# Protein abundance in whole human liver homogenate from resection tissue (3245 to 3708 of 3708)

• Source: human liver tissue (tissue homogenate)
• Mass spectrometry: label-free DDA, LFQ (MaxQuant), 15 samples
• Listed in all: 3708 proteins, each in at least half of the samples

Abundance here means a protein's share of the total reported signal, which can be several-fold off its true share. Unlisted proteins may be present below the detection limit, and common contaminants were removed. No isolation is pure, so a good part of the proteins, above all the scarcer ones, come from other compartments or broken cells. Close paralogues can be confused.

symbol,name,abundance (ppm)
ATRN,Attractin,5.2
DNAJB2,DnaJ homolog subfamily B member 2,5.2
PPP1R12A,Protein phosphatase 1 regulatory subunit 12A,5.2
RRAGA,Ras-related GTP-binding protein A,5.2
MYORG,Myogenesis-regulating glycosidase,5.2
SIRPA,Tyrosine-protein phosphatase non-receptor type substrate 1,5.2
POLR2B,DNA-directed RNA polymerase II subunit RPB2,5.2
EMC3,ER membrane protein complex subunit 3,5.2
YIPF3,Protein YIPF3,5.2
RBM42,RNA-binding protein 42,5.2
LETMD1,LETM1 domain-containing protein 1,5.2
LSM1,U6 snRNA-associated Sm-like protein LSm1,5.2
TOP2B,DNA topoisomerase 2-beta,5.2
ALG8,"Dolichyl pyrophosphate Glc1Man9GlcNAc2 alpha-1,3-glucosyltransferase",5.2
VAMP5,Vesicle-associated membrane protein 5,5.1
NEU1,Sialidase-1,5.1
UBE2O,(E3-independent) E2 ubiquitin-conjugating enzyme,5.1
RBX1,E3 ubiquitin-protein ligase RBX1,5.1
POGLUT3,Protein O-glucosyltransferase 3,5.1
GOSR1,Golgi SNAP receptor complex member 1,5.1
TRIP6,Thyroid receptor-interacting protein 6,5.1
SYNGR2,Synaptogyrin-2,5.1
EPS15L1,Epidermal growth factor receptor substrate 15-like 1,5.1
TNFAIP2,Tumor necrosis factor alpha-induced protein 2,5
UBAP2L,Ubiquitin-associated protein 2-like,5
SUPV3L1,"ATP-dependent RNA helicase SUPV3L1, mitochondrial",5
NHLRC3,NHL repeat-containing protein 3,5
SLC25A17,Peroxisomal membrane protein PMP34,4.9
PRKACB,cAMP-dependent protein kinase catalytic subunit beta,4.9
SLC39A5,Zinc transporter ZIP5,4.9
REXO2,"Oligoribonuclease, mitochondrial",4.9
TRA2A,Transformer-2 protein homolog alpha,4.9
ABRAXAS2,BRISC complex subunit Abraxas 2,4.9
IGLV1-51,Immunoglobulin lambda variable 1-51,4.9
TMEM41A,Transmembrane protein 41A,4.9
CTPS1,CTP synthase 1,4.8
SLC25A46,Mitochondrial outer membrane protein SLC25A46,4.8
TMEM222,Transmembrane protein 222,4.8
MRPS22,Small ribosomal subunit protein mS22,4.8
NOMO2/NOMO3,BOS complex subunit NOMO2,4.8
TDO2,"Tryptophan 2,3-dioxygenase",4.8
SLC35A4,SLC35A4 upstream open reading frame protein,4.8
PIK3R1,Phosphatidylinositol 3-kinase regulatory subunit alpha,4.8
PELP1,"Proline-, glutamic acid- and leucine-rich protein 1",4.8
MTSS1,Protein MTSS 1,4.8
NCKIPSD,NCK-interacting protein with SH3 domain,4.8
RETREG2,Reticulophagy regulator 2,4.7
PKP4,Plakophilin-4,4.7
IMPACT,Protein IMPACT,4.7
CAV2,Caveolin-2,4.6
VBP1,Prefoldin subunit 3,4.6
BABAM1,BRISC and BRCA1-A complex member 1,4.6
RHEB,GTP-binding protein Rheb,4.6
CNBP,CCHC-type zinc finger nucleic acid binding protein,4.6
ALAS1,"5-aminolevulinate synthase, non-specific, mitochondrial",4.6
S100P,Protein S100-P,4.6
UBE2Z,Ubiquitin-conjugating enzyme E2 Z,4.6
PANK1,Pantothenate kinase 1,4.6
EPPK1,Epiplakin,4.6
EXOSC6,Exosome complex component MTR3,4.6
MRPL43,Large ribosomal subunit protein mL43,4.6
MTMR10,Myotubularin-related protein 10,4.5
LAMTOR5,Ragulator complex protein LAMTOR5,4.5
PLSCR4,Phospholipid scramblase 4,4.5
ELAC2,Zinc phosphodiesterase ELAC protein 2,4.5
BCCIP,BRCA2 and CDKN1A-interacting protein,4.5
LSM5,U6 snRNA-associated Sm-like protein LSm5,4.5
GLA,Alpha-galactosidase A,4.5
RIPK1,Receptor-interacting serine/threonine-protein kinase 1,4.5
NT5C2,Cytosolic purine 5'-nucleotidase,4.5
FARS2,"Phenylalanine--tRNA ligase, mitochondrial",4.5
ALG13,UDP-N-acetylglucosamine transferase subunit ALG13,4.5
SQSTM1,Sequestosome-1,4.5
AARSD1,Alanyl-tRNA editing protein Aarsd1,4.5
SBF1,Myotubularin-related protein 5,4.5
PLOD1,"Procollagen-lysine,2-oxoglutarate 5-dioxygenase 1",4.5
UQCC2,Ubiquinol-cytochrome c reductase complex assembly factor 2,4.4
CYP3A7,Cytochrome P450 3A7,4.4
ACOT7,Cytosolic acyl coenzyme A thioester hydrolase,4.4
PLRG1,Pleiotropic regulator 1,4.4
FOXRED1,FAD-dependent oxidoreductase domain-containing protein 1,4.4
PPP1R1A,Protein phosphatase 1 regulatory subunit 1A,4.4
CASP3,Caspase-3,4.4
CADM1,Cell adhesion molecule 1,4.4
ALG3,"Dol-P-Man:Man(5)GlcNAc(2)-PP-Dol alpha-1,3-mannosyltransferase",4.4
VPS33A,Vacuolar protein sorting-associated protein 33A,4.4
RBM15,RNA-binding protein 15,4.4
LPCAT2,Lysophosphatidylcholine acyltransferase 2,4.3
RAB12,Ras-related protein Rab-12,4.3
PRG2,Bone marrow proteoglycan,4.3
WDR13,WD repeat-containing protein 13,4.3
TIMM9,Mitochondrial import inner membrane translocase subunit Tim9,4.3
FAM210B,"Protein FAM210B, mitochondrial",4.3
VPS51,Vacuolar protein sorting-associated protein 51 homolog,4.3
SLC33A1,Acetyl-coenzyme A transporter 1,4.3
NRP1,Neuropilin-1,4.3
SSRP1,FACT complex subunit SSRP1,4.3
RBM12,RNA-binding protein 12,4.3
MFF,Mitochondrial fission factor,4.3
BCAT2,"Branched-chain-amino-acid aminotransferase, mitochondrial",4.3
USP10,Ubiquitin carboxyl-terminal hydrolase 10,4.3
NEDD4L,E3 ubiquitin-protein ligase NEDD4-like,4.3
AMFR,E3 ubiquitin-protein ligase AMFR,4.3
SLC19A3,Thiamine transporter 2,4.3
PEX6,Peroxisomal ATPase PEX6,4.2
PPP1CC,Serine/threonine-protein phosphatase PP1-gamma catalytic subunit,4.2
GAR1,H/ACA ribonucleoprotein complex subunit 1,4.2
H3C15,Histone H3.2,4.2
MRPL50,Large ribosomal subunit protein mL50,4.2
ARIH1,E3 ubiquitin-protein ligase ARIH1,4.2
BRIX1,Ribosome biogenesis protein BRX1 homolog,4.2
PELO,Protein pelota homolog,4.2
FAM83H,Protein FAM83H,4.2
NPEPL1,Probable aminopeptidase NPEPL1,4.2
MAPK3,Mitogen-activated protein kinase 3,4.2
DPY19L1,Protein C-mannosyl-transferase DPY19L1,4.2
PARL,"Presenilin-associated rhomboid-like protein, mitochondrial",4.2
FGD4,"FYVE, RhoGEF and PH domain-containing protein 4",4.2
DHFR,Dihydrofolate reductase,4.1
SMIM1,Small integral membrane protein 1,4.1
MKKS,Alternative protein MKKS,4.1
TRIR,Telomerase RNA component interacting RNase,4.1
MT-ND2,NADH-ubiquinone oxidoreductase chain 2,4.1
TMLHE,"Trimethyllysine dioxygenase, mitochondrial",4.1
AGFG2,Arf-GAP domain and FG repeat-containing protein 2,4.1
SMARCC2,SWI/SNF complex subunit SMARCC2,4.1
DAP3,Small ribosomal subunit protein mS29,4.1
SUPT5H,Transcription elongation factor SPT5,4.1
FOCAD,Focadhesin,4
OVCA2,Esterase OVCA2,4
ARHGEF7,Rho guanine nucleotide exchange factor 7,4
OGFOD2,2-oxoglutarate and iron-dependent oxygenase domain-containing protein 2,4
XRN1,5'-3' exoribonuclease 1,4
UQCR11,Cytochrome b-c1 complex subunit 10,4
EFL1,Elongation factor-like GTPase 1,4
TP53I3,Quinone oxidoreductase PIG3,4
TRNT1,"CCA tRNA nucleotidyltransferase 1, mitochondrial",4
AASDHPPT,L-aminoadipate-semialdehyde dehydrogenase-phosphopantetheinyl transferase,4
DHX16,Pre-mRNA-splicing factor ATP-dependent RNA helicase DHX16,4
ABCD1,ATP-binding cassette sub-family D member 1,4
HLA-DQB1,"HLA class II histocompatibility antigen, DQ beta 1 chain",4
GSTA3,Glutathione S-transferase,3.9
MRPS31,Small ribosomal subunit protein mS31,3.9
CDKN2AIP,CDKN2A-interacting protein,3.9
COMMD8,COMM domain-containing protein 8,3.9
H7C417,CRAL-TRIO domain-containing protein,3.9
TUBG1/TUBG2,Tubulin gamma-1 chain,3.9
SFXN4,Sideroflexin-4,3.9
C1QA,Complement C1q subcomponent subunit A,3.9
INPP1,Inositol polyphosphate 1-phosphatase,3.9
MLX,Max-like protein X,3.9
VPS18,Vacuolar protein sorting-associated protein 18 homolog,3.8
DYNLT1,Dynein light chain Tctex-type 1,3.8
PHACTR4,Phosphatase and actin regulator 4,3.8
SYNPO,Synaptopodin,3.8
MRPL11,Large ribosomal subunit protein uL11m,3.8
SETD3,Actin-histidine N-methyltransferase,3.8
NUDT4,Diphosphoinositol polyphosphate phosphohydrolase 2,3.7
DUT,"Deoxyuridine 5'-triphosphate nucleotidohydrolase, mitochondrial",3.7
FARP2,"FERM, ARHGEF and pleckstrin domain-containing protein 2",3.7
ENTPD1,Ectonucleoside triphosphate diphosphohydrolase 1,3.7
ANGPTL3,Angiopoietin-related protein 3,3.7
SLC22A3,Solute carrier family 22 member 3,3.7
PARP14,Protein mono-ADP-ribosyltransferase PARP14,3.7
VPS28,Vacuolar protein sorting-associated protein 28 homolog,3.7
ITPK1,Inositol-tetrakisphosphate 1-kinase,3.7
CKB,Creatine kinase B-type,3.7
NIPSNAP2,Protein NipSnap homolog 2,3.7
CPN1,Carboxypeptidase N catalytic chain,3.7
NUP107,Nuclear pore complex protein Nup107,3.7
AEBP1,Adipocyte enhancer-binding protein 1,3.7
LCAT,Phosphatidylcholine-sterol acyltransferase,3.7
NAT10,RNA cytidine acetyltransferase,3.6
DNAJC10,DnaJ homolog subfamily C member 10,3.6
OIT3,Oncoprotein-induced transcript 3 protein,3.6
EVL,Ena/VASP-like protein,3.6
TP53RK,EKC/KEOPS complex subunit TP53RK,3.6
NGEF,Ephexin-1,3.6
IGLV3-21,Immunoglobulin lambda variable 3-21,3.6
DDX3Y,ATP-dependent RNA helicase DDX3Y,3.6
COL5A2,Collagen alpha-2(V) chain,3.5
CARD19,Caspase recruitment domain-containing protein 19,3.5
PUS1,Pseudouridylate synthase 1 homolog,3.5
SUSD2,Sushi domain-containing protein 2,3.5
PPP4R1,Serine/threonine-protein phosphatase 4 regulatory subunit 1,3.5
SF3A2,Splicing factor 3A subunit 2,3.5
PXN,Paxillin,3.5
PPP2R5E,Serine/threonine-protein phosphatase 2A 56 kDa regulatory subunit epsilon isoform,3.5
RBM3,RNA-binding protein 3,3.5
RABGGTB,Geranylgeranyl transferase type-2 subunit beta,3.5
STAG1/STAG2,Cohesin subunit SA-1,3.5
YBX3,Y-box-binding protein 3,3.5
GRB14,Growth factor receptor-bound protein 14,3.5
TMEM53,Transmembrane protein 53,3.5
LRSAM1,E3 ubiquitin-protein ligase LRSAM1,3.5
TTC7B,Tetratricopeptide repeat protein 7B,3.4
ASPA,Aspartoacylase,3.4
TAOK3,Serine/threonine-protein kinase TAO3,3.4
NUB1,NEDD8 ultimate buster 1,3.4
FTO,Alpha-ketoglutarate-dependent dioxygenase FTO,3.4
PPP4R2,Serine/threonine-protein phosphatase 4 regulatory subunit 2,3.4
ACAP2,"Arf-GAP with coiled-coil, ANK repeat and PH domain-containing protein 2",3.4
CIAO2B,Cytosolic iron-sulfur assembly component 2B,3.4
SLC30A9,"Proton-coupled zinc antiporter SLC30A9, mitochondrial",3.4
TFB2M,"Dimethyladenosine transferase 2, mitochondrial",3.4
RCC1L,RCC1-like G exchanging factor-like protein,3.4
PRUNE1,Exopolyphosphatase PRUNE1,3.4
FAM114A2,Protein FAM114A2,3.3
ALPK3,Alpha-protein kinase 3,3.3
LYVE1,Lymphatic vessel endothelial hyaluronic acid receptor 1,3.3
CSTF1,Cleavage stimulation factor subunit 1,3.3
GOLPH3,Golgi phosphoprotein 3,3.3
COMMD7,COMM domain-containing protein 7,3.3
ERI3,ERI1 exoribonuclease 3,3.3
ALG11,"GDP-Man:Man(3)GlcNAc(2)-PP-Dol alpha-1,2-mannosyltransferase",3.3
ENTPD8,Ectonucleoside triphosphate diphosphohydrolase 8,3.3
TAX1BP3,Tax1-binding protein 3,3.3
MAP2K3,Dual specificity mitogen-activated protein kinase kinase 3,3.2
TMBIM1,Protein lifeguard 3,3.2
RBMXL1,"RNA binding motif protein, X-linked-like-1",3.2
RPF2,Ribosome production factor 2 homolog,3.2
COMMD1,COMM domain-containing protein 1,3.2
CNNM3,Metal transporter CNNM3,3.2
VKORC1,Vitamin K epoxide reductase complex subunit 1,3.2
VTI1B,Vesicle transport through interaction with t-SNAREs homolog 1B,3.2
SPNS1,Protein spinster homolog 1,3.2
MRPL15,Large ribosomal subunit protein uL15m,3.2
CMC2,COX assembly mitochondrial protein 2 homolog,3.2
PALS2,Protein PALS2,3.2
GM2A,Ganglioside GM2 activator,3.2
PALLD,Palladin,3.1
ARAP1,"Arf-GAP with Rho-GAP domain, ANK repeat and PH domain-containing protein 1",3.1
SH2D4A,SH2 domain-containing protein 4A,3.1
TOR1B,Torsin-1B,3.1
RRP12,RRP12-like protein,3.1
HSD17B14,L-fucose dehydrogenase,3.1
VPS13C,Intermembrane lipid transfer protein VPS13C,3.1
LSM14A,Protein LSM14 homolog A,3.1
NCEH1,Neutral cholesterol ester hydrolase 1,3.1
CERT1,Ceramide transfer protein,3.1
CYP39A1,24-hydroxycholesterol 7-alpha-hydroxylase,3.1
LGALS8,Galectin-8,3.1
RAB9A,Ras-related protein Rab-9A,3.1
STAM,Signal transducing adapter molecule 1,3
STK10,Serine/threonine-protein kinase 10,3
PLBD1,Phospholipase B-like 1,3
BPNT2,"Golgi-resident adenosine 3',5'-bisphosphate 3'-phosphatase",3
ERGIC2,Endoplasmic reticulum-Golgi intermediate compartment protein 2,3
RPP25L,Ribonuclease P protein subunit p25-like protein,3
UBA3,NEDD8-activating enzyme E1 catalytic subunit,3
CCDC124,Coiled-coil domain-containing protein 124,3
TMTC3,Protein O-mannosyl-transferase TMTC3,3
RHCE/RHD,Blood group Rh(CE) polypeptide,3
NCF1/NCF1C/NCF1B,Neutrophil cytosol factor 1,3
FIP1L1,Pre-mRNA 3'-end-processing factor FIP1,3
RAD21,Double-strand-break repair protein rad21 homolog,3
DIO1,Type I iodothyronine deiodinase,3
OSBPL8,Oxysterol-binding protein-related protein 8,3
INTS1,Integrator complex subunit 1,3
PPFIA1,Liprin-alpha-1,2.9
SAA1,Serum amyloid A-1 protein,2.9
THG1L,Probable tRNA(His) guanylyltransferase,2.9
PRKAR2B,cAMP-dependent protein kinase type II-beta regulatory subunit,2.9
ABHD5,1-acylglycerol-3-phosphate O-acyltransferase ABHD5,2.9
SCYL2,SCY1-like protein 2,2.9
RNF14,E3 ubiquitin-protein ligase RNF14,2.9
GOPC,Golgi-associated PDZ and coiled-coil motif-containing protein,2.9
TMEM177,Transmembrane protein 177,2.8
SMPD1,Sphingomyelin phosphodiesterase,2.8
ABHD12,Lysophosphatidylserine lipase ABHD12,2.8
ORMDL2/ORMDL1,ORM1-like protein 2,2.8
GPLD1,Phosphatidylinositol-glycan-specific phospholipase D,2.8
SLC17A5,Sialin,2.8
MRPL14,Large ribosomal subunit protein uL14m,2.8
STING1,Stimulator of interferon genes protein,2.8
RWDD1,RWD domain-containing protein 1,2.8
FOLR2,Folate receptor beta,2.8
SMIM12,Small integral membrane protein 12,2.8
ABCG8,ATP-binding cassette sub-family G member 8,2.8
TTC9C,Tetratricopeptide repeat protein 9C,2.8
ALG9,"Alpha-1,2-mannosyltransferase ALG9",2.7
ABHD2,Monoacylglycerol lipase ABHD2,2.7
PPM1G,Protein phosphatase 1G,2.7
DCTN6,Dynactin subunit 6,2.7
MYCBP,c-Myc-binding protein,2.7
POLR2H,"DNA-directed RNA polymerases I, II, and III subunit RPABC3",2.7
YY1,Transcriptional repressor protein YY1,2.7
SGTA,Small glutamine-rich tetratricopeptide repeat-containing protein alpha,2.7
POLDIP3,Polymerase delta-interacting protein 3,2.7
CHP1,Calcineurin B homologous protein 1,2.7
OSGEPL1,"tRNA N6-adenosine threonylcarbamoyltransferase, mitochondrial",2.7
DERL2,Derlin-2,2.7
CHMP1A,Charged multivesicular body protein 1a,2.6
PSMG1,Proteasome assembly chaperone 1,2.6
EXOC7,Exocyst complex component 7,2.6
TTC1,Tetratricopeptide repeat protein 1,2.6
MAP2K4,Dual specificity mitogen-activated protein kinase kinase 4,2.6
SPG21,Maspardin,2.6
UBQLN4,Ubiquilin-4,2.6
HEATR5B,HEAT repeat-containing protein 5B,2.6
MISP3,Uncharacterized protein MISP3,2.6
HEPACAM,Hepatic and glial cell adhesion molecule,2.6
DDX27,Probable ATP-dependent RNA helicase DDX27,2.6
MRPL13,Large ribosomal subunit protein uL13m,2.6
XPO4,Exportin-4,2.6
SLC2A14/SLC2A3,"Solute carrier family 2, facilitated glucose transporter member 14",2.6
RRM2B,Ribonucleoside-diphosphate reductase subunit M2 B,2.6
GEMIN5,Gem-associated protein 5,2.6
THAP4,Peroxynitrite isomerase THAP4,2.6
PDK2,"[Pyruvate dehydrogenase (acetyl-transferring)] kinase isozyme 2, mitochondrial",2.6
ACOT8,Acyl-coenzyme A thioesterase 8,2.6
PPFIBP2,Liprin-beta-2,2.5
DCTPP1,dCTP pyrophosphatase 1,2.5
USP39,Ubiquitin carboxyl-terminal hydrolase 39,2.5
HTATSF1,17S U2 SnRNP complex component HTATSF1,2.5
UBE2G2,Ubiquitin-conjugating enzyme E2 G2,2.5
FAS,Tumor necrosis factor receptor superfamily member 6,2.5
SMAD2,Mothers against decapentaplegic homolog 2,2.5
PIGS,GPI-anchor transamidase component PIGS,2.5
NUP50,Nuclear pore complex protein Nup50,2.5
B3GAT3,Galactosylgalactosylxylosylprotein 3-beta-glucuronosyltransferase 3,2.5
C4BPB,C4b-binding protein beta chain,2.5
EGLN1,Egl nine homolog 1,2.5
EMC2,ER membrane protein complex subunit 2,2.5
HLA-E,"HLA class I histocompatibility antigen, alpha chain E",2.5
GOLGA3,Golgin subfamily A member 3,2.5
FBLN2,Fibulin-2,2.5
NELFB,Negative elongation factor B,2.5
TUBB6,Tubulin beta-6 chain,2.4
TIMM17B,Mitochondrial import inner membrane translocase subunit Tim17-B,2.4
ADA2,Adenosine deaminase 2,2.4
PPIH,Peptidyl-prolyl cis-trans isomerase H,2.4
HOOK3,Protein Hook homolog 3,2.4
TRIP12,E3 ubiquitin-protein ligase TRIP12,2.4
RAB3GAP1,Rab3 GTPase-activating protein catalytic subunit,2.4
TOMM20,Mitochondrial import receptor subunit TOM20 homolog,2.3
GSTA4,Glutathione S-transferase A4,2.3
VAMP7,Vesicle-associated membrane protein 7,2.3
EXOC5,Exocyst complex component 5,2.3
SLC44A2,Choline transporter-like protein 2,2.3
RRP1,Ribosomal RNA processing protein 1 homolog A,2.3
FADD,FAS-associated death domain protein,2.3
GGA1,ADP-ribosylation factor-binding protein GGA1,2.3
MRE11,Double-strand break repair protein MRE11,2.3
OSBPL11,Oxysterol-binding protein-related protein 11,2.3
IGFBP1,Insulin-like growth factor-binding protein 1,2.2
HAT1,Histone acetyltransferase type B catalytic subunit,2.2
PRPF4,U4/U6 small nuclear ribonucleoprotein Prp4,2.2
RALGAPA2,Ral GTPase-activating protein subunit alpha-2,2.2
CHMP2B,Charged multivesicular body protein 2b,2.2
TUBB1,Tubulin beta-1 chain,2.2
GRSF1,G-rich sequence factor 1,2.2
CTBS,Di-N-acetylchitobiase,2.2
TGFB1I1,Transforming growth factor beta-1-induced transcript 1 protein,2.2
KIF1C,Kinesin-like protein KIF1C,2.2
PTK2,Focal adhesion kinase 1,2.2
FMR1,Fragile X messenger ribonucleoprotein 1,2.2
PARS2,"Probable proline--tRNA ligase, mitochondrial",2.2
ALG14,UDP-N-acetylglucosamine transferase subunit ALG14,2.2
SDC4,Syndecan-4,2.2
DICER1,Endoribonuclease Dicer,2.1
SLC30A5,Proton-coupled zinc antiporter SLC30A5,2.1
GP1BA,Platelet glycoprotein Ib alpha chain,2.1
MRPS35,Small ribosomal subunit protein mS35,2.1
MAP3K20,Mitogen-activated protein kinase kinase kinase 20,2.1
UNC93B1,Protein unc-93 homolog B1,2.1
NOC2L,Nucleolar complex protein 2 homolog,2.1
TRAPPC8,Trafficking protein particle complex subunit 8,2
SCAMP1,Secretory carrier-associated membrane protein 1,2
SRD5A1,3-oxo-5-alpha-steroid 4-dehydrogenase 1,2
CMTM6,CKLF-like MARVEL transmembrane domain-containing protein 6,2
PLCB3,"1-phosphatidylinositol 4,5-bisphosphate phosphodiesterase beta-3",2
TIMM23/TIMM23B,Mitochondrial import inner membrane translocase subunit Tim23,2
TUBB4A,Tubulin beta-4A chain,2
UBE3C,Ubiquitin-protein ligase E3C,2
TNPO2,Transportin-2,2
UQCC1,Ubiquinol-cytochrome c reductase complex assembly factor 1,1.9
ARVCF,Splicing regulator ARVCF,1.9
SLC35E1,Solute carrier family 35 member E1,1.9
HSPA13,Heat shock 70 kDa protein 13,1.9
UPF2,Regulator of nonsense transcripts 2,1.9
PDK4,"[Pyruvate dehydrogenase (acetyl-transferring)] kinase isozyme 4, mitochondrial",1.9
NFIA,Nuclear factor 1 A-type,1.9
ITGA6,Integrin alpha-6,1.9
DPYSL3,Dihydropyrimidinase-related protein 3,1.9
APOA5,Apolipoprotein A-V,1.9
MRPL48,Large ribosomal subunit protein mL48,1.9
TTC39B,Tetratricopeptide repeat protein 39B,1.9
POLR2E,"DNA-directed RNA polymerases I, II, and III subunit RPABC1",1.9
GPD2,"Glycerol-3-phosphate dehydrogenase, mitochondrial",1.9
FAM185A,Protein FAM185A,1.9
TRIM26,Tripartite motif-containing protein 26,1.9
MRPS7,Small ribosomal subunit protein uS7m,1.9
LRRC25,Leucine-rich repeat-containing protein 25,1.9
PROX1,Prospero homeobox protein 1,1.9
GRIPAP1,GRIP1-associated protein 1,1.8
PEX13,Peroxisomal membrane protein PEX13,1.8
COBL,Protein cordon-bleu,1.8
WDR18,WD repeat-containing protein 18,1.8
IRF6,Interferon regulatory factor 6,1.8
SYMPK,Symplekin,1.8
SGSH,N-sulphoglucosamine sulphohydrolase,1.8
EXOC2,Exocyst complex component 2,1.8
HMGCR,3-hydroxy-3-methylglutaryl-coenzyme A reductase,1.7
IGKV2D-28/IGKV2-28,Immunoglobulin kappa variable 2D-28,1.7
AIDA,"Axin interactor, dorsalization-associated protein",1.7
DOCK2,Dedicator of cytokinesis protein 2,1.7
N4BP2L1,NEDD4-binding protein 2-like 1,1.7
ZRANB2,Zinc finger Ran-binding domain-containing protein 2,1.6
CRP,C-reactive protein,1.6
GP1BB,Platelet glycoprotein Ib beta chain,1.6
COX11,"Cytochrome c oxidase assembly protein COX11, mitochondrial",1.5
CYP4F22,Ultra-long-chain fatty acid omega-hydroxylase,1.5
RAB43,Ras-related protein Rab-43,1.5
RCSD1,CapZ-interacting protein,1.5
THOC6,THO complex subunit 6,1.5
SERF2,Small EDRK-rich factor 2,1.5
RALGPS2,Ras-specific guanine nucleotide-releasing factor RalGPS2,1.5
C19orf25,UPF0449 protein C19orf25,1.5
CNOT3,CCR4-NOT transcription complex subunit 3,1.5
VIPAS39,Spermatogenesis-defective protein 39 homolog,1.5
MFAP4,Microfibril-associated glycoprotein 4,1.5
RXRA,Retinoic acid receptor RXR-alpha,1.4
GRTP1,Growth hormone-regulated TBC protein 1,1.4
CEACAM6,Cell adhesion molecule CEACAM6,1.4
OSBPL9,Oxysterol-binding protein-related protein 9,1.4
SLC12A7,Solute carrier family 12 member 7,1.4
CMA1,Chymase,1.4
CMC1,COX assembly mitochondrial protein homolog,1.4
PDE2A,"cGMP-dependent 3',5'-cyclic phosphodiesterase",1.4
TRAM2,Translocating chain-associated membrane protein 2,1.4
FAM151A,Protein FAM151A,1.4
SPHK2,Sphingosine kinase 2,1.3
CNOT9,CCR4-NOT transcription complex subunit 9,1.3
NMD3,60S ribosomal export protein NMD3,1.3
SNCG,Gamma-synuclein,1.3
SNTB2,Beta-2-syntrophin,1.3
UBE2J1,Ubiquitin-conjugating enzyme E2 J1,1.3
UBAC2,Ubiquitin-associated domain-containing protein 2,1.3
VCPIP1,Deubiquitinating protein VCPIP1,1.3
MCM7,DNA replication licensing factor MCM7,1.3
GBA2,Non-lysosomal glucosylceramidase,1.3
RPIA,Ribose-5-phosphate isomerase,1.3
QRICH1,Transcriptional regulator QRICH1,1.2
HNF4A,Hepatocyte nuclear factor 4-alpha,1.2
MET,Hepatocyte growth factor receptor,1.2
CTIF,CBP80/20-dependent translation initiation factor,1.2
NCF2/ZKSCAN8,Neutrophil cytosol factor 2,1.1
SLC4A1AP,Kanadaptin,1.1
MRPL28,Large ribosomal subunit protein bL28m,1.1
WFS1,Wolframin,1.1
NEK7,Serine/threonine-protein kinase Nek7,1.1
CDC42EP1,Cdc42 effector protein 1,1
ARSB,Arylsulfatase B,0.97
COG1,Conserved oligomeric Golgi complex subunit 1,0.92
PTTG1IP,Pituitary tumor-transforming gene 1 protein-interacting protein,0.88
PPP1R18,Phostensin,0.83
CEMIP2,Cell surface hyaluronidase CEMIP2,0.83
NIBAN1,Protein Niban 1,0.81
RABAC1,Prenylated Rab acceptor protein 1,0.8
THOC2,THO complex subunit 2,0.8
VWA1,von Willebrand factor A domain-containing protein 1,0.62
DNAJB9,DnaJ homolog subfamily B member 9,0.54
CAMSAP1,Calmodulin-regulated spectrin-associated protein 1,0.38